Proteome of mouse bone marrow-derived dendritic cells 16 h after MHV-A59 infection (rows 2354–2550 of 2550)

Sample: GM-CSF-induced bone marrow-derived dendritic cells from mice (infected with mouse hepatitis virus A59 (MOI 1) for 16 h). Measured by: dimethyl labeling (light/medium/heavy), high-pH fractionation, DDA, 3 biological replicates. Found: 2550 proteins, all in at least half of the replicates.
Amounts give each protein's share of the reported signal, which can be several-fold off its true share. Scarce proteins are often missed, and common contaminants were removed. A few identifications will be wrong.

rank	gene	accession	name	abundance (ppm)	found_in
2354	Ckap5	A2AGT5	Cytoskeleton-associated protein 5	4.1	2/3
2355	Ddx18	Q8K363	ATP-dependent RNA helicase DDX18	4.1	2/3
2356	Mcm6	P97311	DNA replication licensing factor MCM6	4	3/3
2357	Prkag1	O54950	5'-AMP-activated protein kinase subunit gamma-1	4	3/3
2358	Exoc8	Q6PGF7	Exocyst complex component 8	4	3/3
2359	Crkl	P47941	Crk-like protein	4	3/3
2360	Hgs	Q99LI8	Hepatocyte growth factor-regulated tyrosine kinase substrate	4	3/3
2361	Pds5a	Q6A026	Sister chromatid cohesion protein PDS5 homolog A	4	2/3
2362	Clasp2	Q8BRT1	CLIP-associating protein 2	4	3/3
2363	Mtmr9	Q9Z2D0	Myotubularin-related protein 9	4	3/3
2364	Lactb2	Q99KR3	Endoribonuclease LACTB2	4	3/3
2365	Nup107	Q8BH74	Nuclear pore complex protein Nup107	4	3/3
2366	Pdss1	Q33DR2	All trans-polyprenyl-diphosphate synthase PDSS1	4	2/3
2367	Cmtr1	Q9DBC3	Cap-specific mRNA (nucleoside-2'-O-)-methyltransferase 1	3.9	3/3
2368	Nrbp1	Q99J45	Nuclear receptor-binding protein	3.9	3/3
2369	Thoc7	Q7TMY4	THO complex subunit 7 homolog	3.9	2/3
2370	Pdp1	Q3UV70	[Pyruvate dehydrogenase [acetyl-transferring]]-phosphatase 1, mitochondrial	3.9	2/3
2371	Eepd1	Q3TGW2	Endonuclease/exonuclease/phosphatase family domain-containing protein 1	3.8	3/3
2372	Pole3	Q9JKP7	DNA polymerase epsilon subunit 3	3.8	3/3
2373	Snapin	Q9Z266	SNARE-associated protein Snapin	3.8	2/3
2374	Tns3/Tns2	Q5SSZ5	Tensin-3	3.7	2/3
2375	Snx8	Q8CFD4	Sorting nexin-8	3.6	3/3
2376	Tars2	Q3UQ84	Threonine--tRNA ligase, mitochondrial	3.6	3/3
2377	Aaas	P58742	Aladin	3.6	2/3
2378	Wdr37	Q8CBE3	WD repeat-containing protein 37	3.6	3/3
2379	Stim1	P70302	Stromal interaction molecule 1	3.6	3/3
2380	Dohh	Q99LN9	Deoxyhypusine hydroxylase	3.6	3/3
2381	Elovl1	Q9JLJ5	Very long chain fatty acid elongase 1	3.5	2/3
2382	Atp7a	Q64430	Copper-transporting ATPase 1	3.5	3/3
2383	Septin10	Q8C650	Septin-10	3.5	3/3
2384	Cd38	P56528	ADP-ribosyl cyclase/cyclic ADP-ribose hydrolase 1	3.5	2/3
2385	Ap1g2	O88512	AP-1 complex subunit gamma-like 2	3.5	3/3
2386	Faim	Q9WUD8	Fas apoptotic inhibitory molecule 1	3.5	2/3
2387	Isy1	Q69ZQ2	Pre-mRNA-splicing factor ISY1 homolog	3.4	2/3
2388	Nck1	Q99M51	SH2/SH3 adapter protein Nck1	3.4	3/3
2389	Nemf	Q8CCP0	Ribosome quality control complex subunit NEMF	3.4	2/3
2390	Atp6ap1	Q9R1Q9	V-type proton ATPase subunit S1	3.3	2/3
2391	Cdc73	Q8JZM7	Parafibromin	3.3	3/3
2392	Trabd	Q99JY4	TraB domain-containing protein	3.3	2/3
2393	Cbx5	Q61686	Chromobox protein homolog 5	3.3	2/3
2394	Golph3l	Q8R088	Golgi phosphoprotein 3-like	3.3	3/3
2395	Galc	P54818	Galactocerebrosidase	3.2	3/3
2396	Ttll12	Q3UDE2	Tubulin--tyrosine ligase-like protein 12	3.2	3/3
2397	Bckdha	P50136	2-oxoisovalerate dehydrogenase subunit alpha, mitochondrial	3.2	2/3
2398	Galm	Q8K157	Galactose mutarotase	3.2	2/3
2399	Rmdn3	Q3UJU9	Regulator of microtubule dynamics protein 3	3.2	2/3
2400	Mcu	Q3UMR5	Calcium uniporter protein, mitochondrial	3.1	3/3
2401	Ptgir	P43252	Prostacyclin receptor	3.1	3/3
2402	Crk	Q64010	Adapter molecule crk	3.1	2/3
2403	Itpr2	Q9Z329	Inositol 1,4,5-trisphosphate-gated calcium channel ITPR2	3.1	3/3
2404	Usp15	Q8R5H1	Ubiquitin carboxyl-terminal hydrolase 15	3.1	3/3
2405	Scly	Q9JLI6	Selenocysteine lyase	3	3/3
2406	Nup210	Q9QY81	Nuclear pore membrane glycoprotein 210	3	3/3
2407	Cep162	Q6ZQ06	Centrosomal protein of 162 kDa	3	2/3
2408	Irak4	Q8R4K2	Interleukin-1 receptor-associated kinase 4	3	3/3
2409	Bnip1	Q6QD59	Vesicle transport protein SEC20	3	3/3
2410	Fuca1	Q99LJ1	Tissue alpha-L-fucosidase	3	3/3
2411	Syvn1	Q9DBY1	E3 ubiquitin-protein ligase synoviolin	2.9	3/3
2412	Lima1	Q9ERG0	LIM domain and actin-binding protein 1	2.9	3/3
2413	Ktn1	Q61595	Kinectin	2.9	2/3
2414	Eef1e1	Q9D1M4	Eukaryotic translation elongation factor 1 epsilon-1	2.9	2/3
2415	Actr10	Q9QZB7	Actin-related protein 10	2.9	2/3
2416	Zbtb8os	Q505B7	Protein archease	2.9	2/3
2417	Mob2	Q8VI63	MOB kinase activator 2	2.9	3/3
2418	Wdr81	Q5ND34	WD repeat-containing protein 81	2.9	3/3
2419	Enoph1	Q8BGB7	Enolase-phosphatase E1	2.9	2/3
2420	Map2k4	P47809	Dual specificity mitogen-activated protein kinase kinase 4	2.9	2/3
2421	Vps39	Q8R5L3	Vam6/Vps39-like protein	2.8	2/3
2422	Rab3il1	Q8VDV3	Guanine nucleotide exchange factor for Rab-3A	2.8	3/3
2423	Commd8	Q9CZG3	COMM domain-containing protein 8	2.8	2/3
2424	Pik3cd	O35904	Phosphatidylinositol 4,5-bisphosphate 3-kinase catalytic subunit delta isoform	2.8	2/3
2425	Sptan1	P16546	Spectrin alpha chain, non-erythrocytic 1	2.7	2/3
2426	Mrpl45	Q9D0Q7	Large ribosomal subunit protein mL45	2.7	2/3
2427	Commd9	Q8K2Q0	COMM domain-containing protein 9	2.7	2/3
2428	Wdr11	Q8K1X1	WD repeat-containing protein 11	2.7	3/3
2429	Cdc42bpb	Q7TT50	Serine/threonine-protein kinase MRCK beta	2.7	2/3
2430	Xab2	Q9DCD2	Pre-mRNA-splicing factor SYF1	2.7	2/3
2431	Ypel5	P62700	Protein yippee-like 5	2.7	2/3
2432	Parvb	Q9ES46	Beta-parvin	2.7	3/3
2433	Atg16l1	Q8C0J2	Autophagy-related protein 16-1	2.7	3/3
2434	Cdh1	P09803	Cadherin-1	2.7	3/3
2435	Nisch	Q80TM9	Nischarin	2.7	3/3
2436	Rin3	P59729	Ras and Rab interactor 3	2.7	2/3
2437	Siglec5	Q920G3	Sialic acid-binding Ig-like lectin 5	2.6	2/3
2438	Tmem168	Q91VX9	Transmembrane protein 168	2.6	3/3
2439	Bclaf1	Q8K019	Bcl-2-associated transcription factor 1	2.6	2/3
2440	Epb41l2	O70318	Band 4.1-like protein 2	2.5	3/3
2441	Akap13	E9Q394	A-kinase anchor protein 13	2.5	2/3
2442	Derl1	Q99J56	Derlin-1	2.5	2/3
2443	Thoc2	B1AZI6	THO complex subunit 2	2.5	3/3
2444	Grk2/Grk3	Q99MK8	Beta-adrenergic receptor kinase 1	2.5	2/3
2445	Cnot1	Q6ZQ08	CCR4-NOT transcription complex subunit 1	2.5	2/3
2446	Usp47	Q8BY87	Ubiquitin carboxyl-terminal hydrolase 47	2.5	2/3
2447	Metap2	O08663	Methionine aminopeptidase 2	2.5	2/3
2448	Znf326	O88291	DBIRD complex subunit ZNF326	2.5	2/3
2449	Lrrc8c	Q8R502	Volume-regulated anion channel subunit LRRC8C	2.5	2/3
2450	Vps28	Q9D1C8	Vacuolar protein sorting-associated protein 28 homolog	2.5	3/3
2451	Cpd	O89001	Carboxypeptidase D	2.5	3/3
2452	Vrk3	Q8K3G5	Serine/threonine-protein kinase VRK3	2.5	2/3
2453	Ascc3	E9PZJ8	Activating signal cointegrator 1 complex subunit 3	2.4	3/3
2454	Nat2	P50295	Arylamine N-acetyltransferase 2	2.4	2/3
2455	Rabggta	Q9JHK4	Geranylgeranyl transferase type-2 subunit alpha	2.4	3/3
2456	Rab11fip5	Q8R361	Rab11 family-interacting protein 5	2.4	2/3
2457	Ripk2	P58801	Receptor-interacting serine/threonine-protein kinase 2	2.4	3/3
2458	Atp8a1	P70704	Phospholipid-transporting ATPase IA	2.4	3/3
2459	Fyb1	O35601	FYN-binding protein 1	2.4	3/3
2460	Wfs1	P56695	Wolframin	2.4	3/3
2461	Klc1	O88447	Kinesin light chain 1	2.4	2/3
2462	Atp9b	P98195	Probable phospholipid-transporting ATPase IIB	2.3	2/3
2463	Nae1	Q8VBW6	NEDD8-activating enzyme E1 regulatory subunit	2.3	2/3
2464	Pes1	Q9EQ61	Pescadillo homolog	2.3	3/3
2465	Rtn4ip1	Q924D0	NAD(P)H oxidoreductase RTN4IP1, mitochondrial	2.3	2/3
2466	Tfrc	Q62351	Transferrin receptor protein 1	2.3	2/3
2467	Acad11	Q80XL6	Acyl-CoA dehydrogenase family member 11	2.3	3/3
2468	Ampd3	O08739	AMP deaminase 3	2.2	2/3
2469	Stat6	P52633	Signal transducer and transcription activator 6	2.2	2/3
2470	Hccs	P53702	Holocytochrome c-type synthase	2.2	2/3
2471	Acp3	Q8CE08	Prostatic acid phosphatase	2.2	3/3
2472	Strn3	Q9ERG2	Striatin-3	2.2	2/3
2473	Mtss1	Q8R1S4	Protein MTSS 1	2.2	3/3
2474	Nbeal2	Q6ZQA0	Neurobeachin-like protein 2	2.2	2/3
2475	Supt6h	Q62383	Transcription elongation factor SPT6	2.1	2/3
2476	Bcl10	Q9Z0H7	B-cell lymphoma/leukemia 10	2.1	2/3
2477	Adgre1	Q61549	Adhesion G protein-coupled receptor E1	2	2/3
2478	Cog3	Q8CI04	Conserved oligomeric Golgi complex subunit 3	2	2/3
2479	Auh	Q9JLZ3	Methylglutaconyl-CoA hydratase, mitochondrial	2	3/3
2480	Paf1	Q8K2T8	RNA polymerase II-associated factor 1 homolog	2	2/3
2481	Pum2/Pum1	Q80U58	Pumilio homolog 2	1.9	2/3
2482	Cmas	Q99KK2	N-acylneuraminate cytidylyltransferase	1.9	2/3
2483	Mtm1	Q9Z2C5	Myotubularin	1.9	3/3
2484	Plod1	Q9R0E2	Procollagen-lysine,2-oxoglutarate 5-dioxygenase 1	1.9	3/3
2485	Nenf	Q9CQ45	Neudesin	1.9	3/3
2486	Trmu	Q9DAT5	Mitochondrial tRNA-specific 2-thiouridylase 1	1.9	3/3
2487	Rabep2	Q91WG2	Rab GTPase-binding effector protein 2	1.8	3/3
2488	Nmi	O35309	N-myc-interactor	1.8	2/3
2489	Utp6	Q8VCY6	U3 small nucleolar RNA-associated protein 6 homolog	1.8	2/3
2490	Clip1	Q922J3	CAP-Gly domain-containing linker protein 1	1.7	2/3
2491	Lrrc25	Q8K1T1	Leucine-rich repeat-containing protein 25	1.7	2/3
2492	Mrps14	Q9CR88	Small ribosomal subunit protein uS14m	1.7	2/3
2493	Stk11ip	Q3TAA7	Serine/threonine-protein kinase 11-interacting protein	1.7	2/3
2494	Mtpap	Q9D0D3	Poly(A) RNA polymerase, mitochondrial	1.7	2/3
2495	Arhgef6	Q8K4I3	Rho guanine nucleotide exchange factor 6	1.6	2/3
2496	Birc6	O88738	Dual E2 ubiquitin-conjugating enzyme/E3 ubiquitin-protein ligase BIRC6	1.6	3/3
2497	Sf3b4	Q8QZY9	Splicing factor 3B subunit 4	1.6	2/3
2498	Rufy3	Q9D394	Protein RUFY3	1.6	3/3
2499	Sowahc	Q8C0J6	Ankyrin repeat domain-containing protein SOWAHC	1.6	2/3
2500	Exog	Q8C163	Nuclease EXOG, mitochondrial	1.6	2/3
2501	Ppm1h	Q3UYC0	Protein phosphatase 1H	1.6	2/3
2502	Uba5	Q8VE47	Ubiquitin-like modifier-activating enzyme 5	1.5	2/3
2503	Ccdc50	Q810U5	Coiled-coil domain-containing protein 50	1.5	2/3
2504	Armt1	A6H630	Damage-control phosphatase ARMT1	1.5	3/3
2505	S100a1	P56565	Protein S100-A1	1.5	2/3
2506	Atxn10	P28658	Ataxin-10	1.5	3/3
2507	Safb2	Q80YR5	Scaffold attachment factor B2	1.5	2/3
2508	Polr2d	Q9D7M8	DNA-directed RNA polymerase II subunit RPB4	1.5	2/3
2509	Fhip2a	Q8CDM8	FHF complex subunit HOOK interacting protein 2A	1.4	3/3
2510	Ncbp2	Q9CQ49	Nuclear cap-binding protein subunit 2	1.4	2/3
2511	Psme3ip1	Q91WE2	PSME3-interacting protein	1.4	2/3
2512	Kpna2	P52293	Importin subunit alpha-1	1.4	2/3
2513	Col1a2	Q01149	Collagen alpha-2(I) chain	1.3	2/3
2514	Krr1	Q8BGA5	KRR1 small subunit processome component homolog	1.3	2/3
2515	Mrps30	Q9D0G0	Large ribosomal subunit protein mL65	1.3	3/3
2516	Ldah	Q8BVA5	Lipid droplet-associated hydrolase	1.3	2/3
2517	Tax1bp3	Q9DBG9	Tax1-binding protein 3	1.2	2/3
2518	Trappc12	Q8K2L8	Trafficking protein particle complex subunit 12	1.2	2/3
2519	Usp25	P57080	Ubiquitin carboxyl-terminal hydrolase 25	1.2	2/3
2520	Itpr1	P11881	Inositol 1,4,5-trisphosphate-gated calcium channel ITPR1	1.1	3/3
2521	Eml2	Q7TNG5	Echinoderm microtubule-associated protein-like 2	1.1	2/3
2522	Apaf1	O88879	Apoptotic protease-activating factor 1	1.1	2/3
2523	Rcor1	Q8CFE3	REST corepressor 1	1.1	2/3
2524	Fhod1	Q6P9Q4	FH1/FH2 domain-containing protein 1	1.1	2/3
2525	Pros1	Q08761	Vitamin K-dependent protein S	1.1	2/3
2526	Slc12a4/Slc12a6	Q9JIS8	Solute carrier family 12 member 4	1	2/3
2527	Tbck	Q8BM85	TBC domain-containing protein kinase-like protein	1	2/3
2528	Rbm12	Q8R4X3	RNA-binding protein 12	1	2/3
2529	Arhgap27	A2AB59	Rho GTPase-activating protein 27	0.98	2/3
2530	Sp110	Q8BVK9	Sp110 nuclear body protein	0.97	2/3
2531	Gtpbp4	Q99ME9	GTP-binding protein 4	0.89	2/3
2532	Ndufaf3	Q9JKL4	NADH dehydrogenase [ubiquinone] 1 alpha subcomplex assembly factor 3	0.87	2/3
2533	Gcc2	Q8CHG3	GRIP and coiled-coil domain-containing protein 2	0.86	2/3
2534	Becn1	O88597	Beclin-1	0.84	2/3
2535	Mrps34	Q9JIK9	Small ribosomal subunit protein mS34	0.82	2/3
2536	Mad1l1	Q9WTX8	Mitotic spindle assembly checkpoint protein MAD1	0.82	2/3
2537	Filip1l	Q6P6L0	Filamin A-interacting protein 1-like	0.7	2/3
2538	Crlf3	Q9Z2L7	Cytokine receptor-like factor 3	0.69	2/3
2539	Rrp9	Q91WM3	U3 small nucleolar RNA-interacting protein 2	0.65	2/3
2540	Abcb10	Q9JI39	ATP-binding cassette sub-family B member 10, mitochondrial	0.63	2/3
2541	Nat10	Q8K224	RNA cytidine acetyltransferase	0.42	3/3
2542	Ppp3cb	P48453	Serine/threonine-protein phosphatase 2B catalytic subunit beta isoform	0.41	2/3
2543	Cdk11b	P24788	Cyclin-dependent kinase 11B	0.39	2/3
2544	Golga4	Q91VW5	Golgin subfamily A member 4	0.35	2/3
2545	Wbp11	Q923D5	WW domain-binding protein 11	0.29	2/3
2546	Glul	P15105	Glutamine synthetase	0.27	2/3
2547	Pik3c2a	Q61194	Phosphatidylinositol 4-phosphate 3-kinase C2 domain-containing subunit alpha	0.26	2/3
2548	Cnep1r1	Q3UJ81	Nuclear envelope phosphatase-regulatory subunit 1	0.25	2/3
2549	Rad50	P70388	DNA repair protein RAD50	0.24	2/3
2550	Arfgap1	Q9EPJ9	ADP-ribosylation factor GTPase-activating protein 1	0.22	2/3